== Library-matched metabolites in tissue extracts of the red alga Dasysiphonia japonica from Maine kelp forests ==

Dasysiphonia japonica is a filamentous red seaweed native to the northwest Pacific that has spread into North Atlantic coastal waters, including the Gulf of Maine. Tissue was collected at kelp forest sites in Maine, extracted, and analysed by liquid chromatography with tandem mass spectrometry. Compounds were named by matching fragment spectra to public libraries, which names only a small fraction of what is present.

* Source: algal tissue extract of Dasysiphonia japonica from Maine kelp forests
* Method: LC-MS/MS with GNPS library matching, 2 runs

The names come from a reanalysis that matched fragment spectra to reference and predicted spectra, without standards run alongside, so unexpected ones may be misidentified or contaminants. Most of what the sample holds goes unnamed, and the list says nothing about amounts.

gamma-Glutamylmethionine: seen in 2 of 2 runs; Methionine: seen in 2 of 2 runs; N6-Succinyladenosine: seen in 2 of 2 runs; Glu-Tyr: seen in 1 of 2 runs; Lumichrome: seen in 1 of 2 runs; Methionine sulfoxide: seen in 1 of 2 runs; Pantothenic acid: seen in 1 of 2 runs; pyroGlu-Pro: seen in 1 of 2 runs.

Sulfur amino acid metabolism is prominent, with methionine, its oxidised form methionine sulfoxide, and the dipeptide gamma-glutamylmethionine all matched. N6-succinyladenosine is derived from adenylosuccinate, an intermediate of purine nucleotide synthesis. Methionine sulfoxide can also form during sample handling.